APZ42_019116, Phosphatidylinositol-binding clathrin assembly protein in Daphnia magna

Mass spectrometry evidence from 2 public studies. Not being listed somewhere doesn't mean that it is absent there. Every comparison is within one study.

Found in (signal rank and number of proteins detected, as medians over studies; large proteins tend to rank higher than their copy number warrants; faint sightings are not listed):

whole organism [rank 1200 of 2300 (1 study)]
gut [rank 2900 of 5000 (1 study)]
whole body [rank 2800 of 4400 (1 study)]